## PBANKA_1013100 60S ribosomal protein L14, putative, Plasmodium berghei

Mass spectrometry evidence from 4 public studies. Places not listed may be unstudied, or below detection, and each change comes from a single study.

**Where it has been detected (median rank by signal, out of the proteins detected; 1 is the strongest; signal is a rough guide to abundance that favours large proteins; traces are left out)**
schizonts; no. 270 of 1800 (1 study)
zygotes; no. 360 of 1200 (1 study)
salivary gland (Anopheles gambiae with Plasmodium berghei); no. 1000 of 3000 (1 study)

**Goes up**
Plasmodium berghei infection vs uninfected, in salivary glands of adult female Anopheles gambiae mosquitoes: quantified only in P. berghei infected (n=3)

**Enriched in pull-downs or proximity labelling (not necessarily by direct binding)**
mCherry-PP1c pull-down vs wild-type control pull-down, in anti-RFP pull-downs from Plasmodium berghei ANKA schizonts: 2.6-fold (n=5)